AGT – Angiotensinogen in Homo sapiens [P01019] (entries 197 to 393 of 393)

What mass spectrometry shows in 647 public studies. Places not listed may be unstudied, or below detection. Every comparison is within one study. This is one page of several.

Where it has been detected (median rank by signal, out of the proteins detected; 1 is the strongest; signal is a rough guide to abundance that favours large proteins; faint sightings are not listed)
• Huh7 cells (Homo sapiens with MERS coronavirus): rank 2500 of 6900 (1 study)
• metastatic pancreatic ductal adenocarcinoma tumor: rank 2500 of 7000 (1 study)
• substantia nigra: rank 2100 of 5000 (2 studies, 1900 to 2400)
• olfactory bulb: rank 1700 of 3000 (2 studies, 1300 to 2100)
• endometrium: rank 1900 of 4000 (1 study)
• tonsil: rank 1800 of 3600 (2 studies, 420 to 3200)
• CA1 region of hippocampus: rank 2300 of 5300 (1 study)
• sperm: rank 1900 of 3600 (4 studies, 740 to 3500)
• dentate gyrus: rank 2200 of 4900 (1 study)
• Huh-7 Lunet cells: rank 1700 of 2700 (1 study)
• cerebral cortex: rank 2400 of 5500 (5 studies, 230 to 2900)
• fibroblastic foci: rank 1700 of 2700 (1 study)
• motor cortex: rank 1800 of 3000 (1 study)
• kidney tubules: rank 2300 of 5000 (1 study)
• exocrine pancreas parenchyma: rank 1600 of 2500 (1 study)
• temporal cortex: rank 2300 of 4800 (2 studies, 2100 to 2500)
• liver spheroids: rank 2600 of 5900 (1 study)
• stratum corneum: rank 2000 of 3500 (1 study)
• activated CD4+ T cells: rank 2000 of 3400 (1 study)
• pancreatic islets: rank 2500 of 5200 (2 studies, 1100 to 3900)
• pelvis: rank 2600 of 5400 (1 study)
• cardiac microtissue: rank 2000 of 3300 (1 study)
• middle temporal gyrus: rank 2000 of 3200 (1 study)
• melanoma tumor: rank 1800 of 2700 (1 study)
• sensorimotor cortex: rank 2000 of 3200 (1 study)
• rectal cancer: rank 2300 of 4000 (1 study)
• pancreatic tumor epithelium: rank 2000 of 3200 (1 study)
• naive T cells: rank 2700 of 5400 (1 study)
• Burkitt lymphoma tumor: rank 2500 of 4900 (1 study)
• dorsolateral prefrontal cortex: rank 1900 of 2800 (1 study)
• induced regulatory T cells: rank 2200 of 3500 (1 study)
• hippocampus: rank 2500 of 4200 (3 studies, 2300 to 2800)
• Huh1 cells: rank 2900 of 5900 (2 studies, 2400 to 3400)
• 293T cells: rank 3300 of 7600 (1 study)
• pelvis bone marrow: rank 2900 of 5500 (1 study)
• vertebra bone marrow: rank 2900 of 5400 (1 study)
• colorectal adenoma: rank 2800 of 5200 (2 studies, 2200 to 3400)
• 3D bone model: rank 2300 of 3300 (1 study)
• 293T cells (Homo sapiens with Severe acute respiratory syndrome coronavirus 2): rank 3400 of 7600 (1 study)
• hippocampal graft (Homo sapiens with Mus musculus): rank 3400 of 7600 (1 study)
• VL-17A cells: rank 3100 of 6100 (1 study)
• oral squamous cell carcinoma: rank 2700 of 4600 (1 study)
• pheochromocytoma cells: rank 2500 of 3600 (1 study)
• cerebral organoids: rank 3200 of 6100 (1 study)
• THP-1 cells: rank 3300 of 6000 (7 studies, 2200 to 3700)
• differentiated neural progenitor cells: rank 3300 of 5900 (1 study)
• choroid plexus organoids: rank 3600 of 6300 (1 study)
• LS1034 cells: rank 4100 of 7900 (1 study)
• peripheral blood mononuclear cells: rank 3800 of 6500 (2 studies)
• exocrine pancreas: rank 4000 of 6700 (1 study)
• SNU-423 cells: rank 4000 of 6600 (1 study)

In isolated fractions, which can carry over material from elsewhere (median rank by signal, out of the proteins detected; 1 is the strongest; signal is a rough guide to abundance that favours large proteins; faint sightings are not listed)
• amniotic fluid, depleted of abundant proteins (Homo sapiens with Human cytomegalovirus): rank 5 of 960 (1 study)
• HepG2 cells, culture medium: rank 10 of 1100 (1 study)
• Caco-2 cells, culture medium: rank 22 of 2100 (2 studies, 21 to 23)
• cerebrospinal fluid, depleted of abundant proteins: rank 16 of 730 (4 studies, 1 to 43)
• HepaRG cells, culture medium: rank 12 of 260 (1 study)
• LS1034 cells, culture medium: rank 58 of 5700 (1 study)
• blood, depleted of abundant proteins: rank 27 of 710 (1 study)
• cerebrospinal fluid, bead-enriched fraction: rank 31 of 880 (1 study)
• cerebrospinal fluid, extracellular vesicles: rank 38 of 1300 (1 study)
• cord blood plasma, depleted of abundant proteins: rank 13 of 140 (1 study)
• amniotic fluid, extracellular vesicles: rank 66 of 3400 (3 studies, 32 to 160)
• vitreous humor, depleted of abundant proteins: rank 19 of 210 (1 study)
• blood plasma, depleted of abundant proteins (Homo sapiens with Salmonella enterica): rank 25 of 350 (1 study)
• iPSC-derived cardiomyocytes, culture medium: rank 57 of 1500 (1 study)
• blood serum, depleted of abundant proteins: rank 37 of 500 (16 studies, middle half 30 to 43)
• iPSC-derived astrocytes, culture medium: rank 94 of 3100 (1 study)
• Huh7 cells, culture medium: rank 68 of 1400 (1 study)
• blood plasma, depleted of abundant proteins: rank 39 of 460 (41 studies, middle half 28 to 51)
• kidney machine perfusate, depleted of abundant proteins: rank 54 of 600 (1 study)
• synovial fluid, depleted of abundant proteins: rank 42 of 350 (1 study)
• blood plasma, HDL: rank 35 of 200 (1 study)
• aqueous humor, depleted of abundant proteins: rank 63 of 530 (1 study)
• ascites, depleted of abundant proteins: rank 56 of 420 (1 study)
• blood serum, extracellular vesicles (Homo sapiens with Mycobacterium tuberculosis): rank 61 of 390 (1 study)
• blood serum, extracellular vesicles: rank 78 of 580 (2 studies, 53 to 100)
• blood plasma, perchloric acid-soluble fraction: rank 88 of 660 (1 study)
• blood plasma, extracellular vesicles: rank 98 of 780 (10 studies, middle half 60 to 200)
• 3D bone model, culture medium: rank 180 of 2300 (1 study)
• wound fluid, peptide fraction (<30 kDa filtrate): rank 120 of 840 (1 study)
• leukocyte- and platelet-rich fibrin, culture medium: rank 120 of 900 (1 study)
• ascites, extracellular vesicles: rank 180 of 1600 (2 studies, 56 to 300)
• primary hepatocytes, culture medium: rank 130 of 870 (1 study)
• urine, extracellular vesicles: rank 220 of 2200 (4 studies, 96 to 410)
• bronchoalveolar lavage fluid, depleted of abundant proteins: rank 190 of 1200 (2 studies, 34 to 340)
• ascites, soluble fraction: rank 110 of 380 (1 study)
• MHCC97L cells, culture medium: rank 220 of 1100 (1 study)
• platelets, secretome: rank 300 of 1900 (1 study)
• myotubes, culture medium: rank 350 of 2500 (1 study)
• THP-1 macrophages, culture medium: rank 270 of 1200 (1 study)
• HepG2 cells, mitochondria: rank 320 of 1700 (1 study)
• adipocytes, culture medium: rank 340 of 1600 (1 study)
• lung, soluble fraction: rank 460 of 2300 (1 study)
• skin, cellular extract: rank 430 of 1500 (1 study)
• mesenchymal stromal cells, extracellular vesicles: rank 560 of 2200 (1 study)
• aorta, anion exchange late peak: rank 490 of 1700 (1 study)
• aorta, whole extract: rank 540 of 2000 (1 study)
• liver, microsomes: rank 770 of 3800 (1 study)
• stem cells from human exfoliated deciduous teeth, culture medium: rank 600 of 2100 (1 study)
• engineered vascular tissue, ECM-enriched extract (guanidine): rank 1200 of 7800 (1 study)
• THP-1 cells, culture medium: rank 580 of 2000 (1 study)
• hippocampus, lysis buffer extract: rank 980 of 4300 (1 study)
• spinal cord, synaptoneurosomes: rank 1400 of 5500 (1 study)
• retina, lysis buffer extract: rank 1300 of 4400 (1 study)

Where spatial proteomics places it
• nucleus (UniProt gives secreted): NCI-H1975 cells, NCI-H727 cells

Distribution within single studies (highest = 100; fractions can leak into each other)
• liver cancer cell lines 100, biliary tract cancer cell lines 76, thyroid cancer cells 4
• HCC1599 cells 100, MDA-MB-468 cells 10, SUM185PE cells 10, MDA-MB-453 cells 9, down to MDA-MB-231 cells 7
• hepatocytes 100, Kupffer cells 4
• skull 100, vertebra 98, pelvis 43
• PLC/PRF/5 cells 100, HepG2 cells 60, Hep3B cells 43, Huh7 cells 29, down to HuH-6 cells 9
• PLC/PRF/5 cells 100, HepG2 cells 60, Hep3B cells 43, Huh7 cells 29, down to Huh-6 cells 9
• NCI-H1975 cells culture medium 100, NCI-H1437 cells culture medium 29

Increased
• HSL siRNA knockdown vs control GFP siRNA, in conditioned medium of human adipocytes differentiated in culture from adipose-derived stem cells: 1.8× (n=8)
• Alzheimer's disease vs age-matched controls, in angular gyrus of human brain, sarkosyl-insoluble fraction: 1.7× (n=44)
• severe vs mild COVID-19, in extracellular vesicles isolated from human blood plasma: 3.3× (n=8)
• 0.1% blood spike-in vs no blood, in cerebrospinal fluid from human donors: 1.5× (n=4)
• 1% blood spike-in vs no blood, in cerebrospinal fluid from human donors: 1.8× (n=4)
• YRDC knockdown vs control knockdown, both in high threonine medium, in human GSC456 glioblastoma stem cells: 2× (n=4)
• 10 mM FAC vs untreated, in human Huh7 hepatoma cells: 2.5× (n=4)
• 10 mM FAC with copper vs untreated, in human Huh7 hepatoma cells: 2.4× (n=4)
• day 1 vs day 0 of neuronal differentiation, in H9 human embryonic stem cells differentiating into induced neurons by NGN2 induction: 1.6× (n=2)
• day 2 vs day 0 of neuronal differentiation, in H9 human embryonic stem cells differentiating into induced neurons by NGN2 induction: 6.2× (n=2)
• day 4 vs day 0 of neuronal differentiation, in H9 human embryonic stem cells differentiating into induced neurons by NGN2 induction: 10× (n=2)
• day 6 vs day 0 of neuronal differentiation, in H9 human embryonic stem cells differentiating into induced neurons by NGN2 induction: 12× (n=2); this study has 3 more such comparisons
• aneurysm tissue without thrombus vs control aorta, in infrarenal abdominal aorta tissue from human adults: 2.2× (n=5)
• day 11 of differentiation vs day 0 iPSCs, in human Ff-I01 iPSCs differentiated into hepatocyte-like cells in 2D culture: 2.3× (n=3)
• day 13 of differentiation vs day 0 iPSCs, in human Ff-I01 iPSCs differentiated into hepatocyte-like cells in 2D culture: 38× (n=3)
• day 17 of differentiation vs day 0 iPSCs, in human Ff-I01 iPSCs differentiated into hepatocyte-like cells in 2D culture: 160× (n=2)
• day 21 of differentiation vs day 0 iPSCs, in human Ff-I01 iPSCs differentiated into hepatocyte-like cells in 2D culture: 160× (n=3)
• hepatocellular carcinoma vs intrahepatic cholangiocarcinoma on normal liver, in fresh-frozen tumour tissue from patients with liver or bile duct cancers: 3.3× (n=6)
• hepatocellular carcinoma tumor vs matched adjacent non-tumor tissue, in liver tissue of hepatocellular carcinoma patients: 1.8× (n=8)
• cisplatin-resistant vs cisplatin-sensitive, in human MDA-MB-231 triple-negative breast cancer cells: 1.6× (n=3)
• acinar cell carcinoma vs normal, in formalin-fixed paraffin-embedded pancreas tissue from people: 2.3× (n=9)
• pancreatoblastoma vs normal, in formalin-fixed paraffin-embedded pancreas tissue from people: 2.6× (n=9)
• pancreatic ductal adenocarcinoma vs normal, in formalin-fixed paraffin-embedded pancreas tissue from people: 3.7× (n=9)
• JNJ-64619178 plus indisulam (96 h) vs DMSO, in human PSN1 pancreatic cancer cells: 2.1× (n=8)
• day 3 vs day 0 of neuronal induction, 2D culture, in human ReNcell neural stem cells differentiated into neurons: 3.4× (n=2)
• day 8 vs day 0 of neuronal induction, 2D culture, in human ReNcell neural stem cells differentiated into neurons: 5.3× (n=2)
• day 18 vs day 0 of neuronal induction, 2D culture, in human ReNcell neural stem cells differentiated into neurons: 3.9× (n=2)
• day 3 vs day 0 of neuronal induction, 3D culture, in human ReNcell neural stem cells differentiated into neurons: 2.3× (n=2); this study has 2 more such comparisons
• 10 µM TBBPA vs DMSO (8 days), in in vitro differentiated human SGBS adipocytes: 1.9× (n=4)
• early-onset Alzheimer's disease vs age-matched cognitively unimpaired younger controls, in post-mortem middle temporal lobe grey matter from human donors: 1.5× (n=11)
• CKD stage 3 vs healthy controls, in urine of adult people: 3.9× (n=6)
• CKD stage 5 vs healthy controls, in urine of adult people: 12× (n=6)
• CKD stage 5 vs CKD stage 1, in urine of adult people: 9.6× (n=9)
• Crohn's disease vs healthy controls, in urine of human adults: 1.7× (n=50)
• recipients 4 weeks after transplantation vs donors before transplantation, in urine of people in living kidney transplantation: 3.9× (n=23)
• recipients 1 year after transplantation vs donors before transplantation, in urine of people in living kidney transplantation: 5.1× (n=4)
• reconditioning with whole blood vs decellularized, in tissue-engineered human veins: 4.2× (n=15)
• proliferative diabetic retinopathy vs idiopathic epiretinal membrane, in vitreous humor of patients undergoing vitrectomy, depleted of abundant proteins: 1.8× (n=4)

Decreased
• adrenocortical tumour vs normal adrenal tissue, in adrenal gland tissue from children: 1.9× (n=32)
• TGS1 knockdown vs control shRNA, in human acute myeloid leukaemia cells: 2× (n=3)
• 7 days storage vs immediate processing, citrate tube, in large extracellular vesicles isolated from blood plasma of healthy adults: 17× (n=3)
• 3 months postpartum vs third trimester of pregnancy, in serum from mothers in a mother-infant cohort: 4.6× (n=22)
• triple-negative breast tumor vs matched adjacent non-tumor tissue, in surgically resected breast tissue from patients with triple-negative breast cancer: 3.2× (n=9)
• 3D culture vs 2D culture, in human C3A hepatocellular carcinoma cells: 3.6× (n=3)
• SARS-CoV-2 infection (24 h) vs mock, in human Calu-3 cells: 1.6× (n=3)
• 1% O2 for 24 h then 24 h normoxia vs healthy normoxia, in choroid plexus organoids grown from a human stem cell line: 2.4× (n=9)
• primary colorectal carcinoma vs normal adjacent mucosa, in colon tissue of patients with metastatic colorectal cancer: 3.3× (n=4)
• colorectal cancer tumor vs adjacent normal tissue, in colon tissue from colorectal cancer patients: 1.9× (n=45)
• 10 µM tebufenpyrad vs DMSO, 24 h, in differentiated human HepaRG liver cells: 1.6× (n=3)
• 5 µM tebufenpyrad (24 h) vs DMSO solvent control, in culture medium of differentiated human HepaRG cells: 1.9× (n=3)
• 10 µM tebufenpyrad (24 h) vs DMSO solvent control, in culture medium of differentiated human HepaRG cells: 4.8× (n=3)
• 10 µM tebufenpyrad vs DMSO solvent control, 4 h, in culture medium of differentiated human HepaRG cells: 2.2× (n=3)
• 10 µM tebufenpyrad vs DMSO solvent control, 8 h, in culture medium of differentiated human HepaRG cells: 1.8× (n=3)
• 10 µM tebufenpyrad vs DMSO solvent control, 24 h, in culture medium of differentiated human HepaRG cells: 3.3× (n=3)
• diclofenac plus interleukin-6 vs interleukin-6 alone, in human HepG2 hepatoma cells: 1.7× (n=3)
• diclofenac vs DMSO vehicle, in human HepG2 hepatoma cells: 1.9× (n=3)
• MERS-CoV infection (24 h) vs mock, in human Huh7 hepatoma cells: 2.3× (n=3)
• 5 uM alpha-amanitin (24 h) vs DMSO control, in secretome (conditioned medium) of human Huh-7 cells: 2.5× (n=2)
• Zika virus infection vs mock, in empty-vector control cells, in human Huh7.5 hepatoma cells transduced with lentivirus: 8.5× (n=4)
• dengue virus 2 infection vs mock, in empty-vector control cells, in human Huh7.5 hepatoma cells transduced with lentivirus: 4.2× (n=5)
• Ngn2-induced neurons (18 days) vs hiPSCs, in human hiPSC-derived Ngn2-induced neurons vs human hiPSCs: 14× (n=2)
• day 7 of differentiation vs day 0 iPSCs, in human Ff-I01 iPSCs differentiated into hepatocyte-like cells in 2D culture: 2× (n=3)
• lung adenocarcinoma vs matched adjacent normal lung, in surgically resected lung tissue from lung adenocarcinoma patients: 2.1× (n=22)
• lung tumor vs normal tumor-adjacent tissue, in lung tissue of non-small cell lung cancer patients: 1.8× (n=25)
• IFN-γ (24 h) vs no IFN-γ, both with negative control siRNA, in human NCI-H1944 lung adenocarcinoma cells: 1.5× (n=3)
• IFN-γ (48 h) vs no IFN-γ, both with negative control siRNA, in human NCI-H1944 lung adenocarcinoma cells: 1.8× (n=3)
• IFN-γ (24 h) vs no IFN-γ, both with PTP4A1 siRNA, in human NCI-H1944 lung adenocarcinoma cells: 1.5× (n=3)
• IFN-γ (48 h) vs no IFN-γ, both with PTP4A1 siRNA, in human NCI-H1944 lung adenocarcinoma cells: 1.3× (n=3)
• abrocitinib 4 weeks vs before treatment, lesional skin, in skin tape strips from adults with moderate-to-severe atopic dermatitis, abrocitinib arm: 3× (n=11)
• TNF plus cycloheximide (4 h) vs before treatment, in culture supernatant of human THP-1 cells: 2.3× (n=4)
• TNF plus cycloheximide (24 h) vs before treatment, in culture supernatant of human THP-1 cells: 2× (n=4)
• MVA infection (12 h) vs mock-infected (12 h), in PMA-differentiated human THP-1 macrophages: 1.7× (n=2)
• MVA infection with cytosine arabinoside (12 h) vs mock-infected (12 h), in PMA-differentiated human THP-1 macrophages: 1.8× (n=2)
• LPS + IFNγ (48 h) vs PBS control, in PMA-differentiated human THP-1 macrophages: 7.7× (n=4)
• M2-like polarization (IL-4 + IL-13) vs M0 macrophages, in PMA-differentiated human THP-1 macrophages: 1.9× (n=3)
• 100 mM ethanol for 48 h vs untreated, in human VL-17A cells (HepG2 derivative overexpressing alcohol dehydrogenase and CYP2E1): 1.8× (n=5)

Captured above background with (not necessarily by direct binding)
• OxPAPC liposome pull-down vs PAPC liposome pull-down, CHAPS eluate, in streptavidin-bead pull-downs from pooled human blood plasma: 2.7× (n=3)
• OxPAPC liposome pull-down vs PAPC liposome pull-down, SDS eluate, in streptavidin-bead pull-downs from pooled human blood plasma: 3.1× (n=3)

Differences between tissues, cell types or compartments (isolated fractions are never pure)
• EV-rich SEC fraction vs bulk protein SEC fraction, in Homo sapiens ascites: 5× lower (n=12)
• isolated cerebral vessels vs bulk cortical tissue, in cortical brain tissue of healthy adult humans: 6× lower (n=4)
• fibroblastic focus vs adjacent alveoli, in Homo sapiens: 2.4× higher (n=6)
• left atrium vs left ventricle, in human heart tissue biopsies from patients undergoing mitral valve surgery: 2.4× higher (n=3)
• stroma vs tumor epithelium, in Homo sapiens: 11× higher (n=15)
• skull vs pelvis, in Homo sapiens: 2.3× higher (n=15)
• subacromial bursa vs supraspinatus tendon, in Homo sapiens: 2.2× lower (n=7)